== Schizosaccharomyces pombe dis2 – Serine/threonine-protein phosphatase PP1-1 ==

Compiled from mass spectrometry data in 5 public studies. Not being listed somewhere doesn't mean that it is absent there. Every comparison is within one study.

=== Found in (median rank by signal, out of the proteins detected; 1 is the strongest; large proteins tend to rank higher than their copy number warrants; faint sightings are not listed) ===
- cultured cells	#730 of 1800 (4 studies, 610 to 810)

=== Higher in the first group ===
- thiamine (5 h, slp1 repression) vs 0 h [fission yeast p41-nmt1:slp1 cells grown in EMM]: 1.6x (n=4)
- thiamine (6 h, slp1 repression) vs 0 h [fission yeast p41-nmt1:slp1 cells grown in EMM]: 1.7x (n=4)
- phosphate starvation for 12 h vs phosphate-replete medium [culture medium of Schizosaccharomyces pombe cells grown in defined synthetic medium for 12 h]: 1.5x (n=3)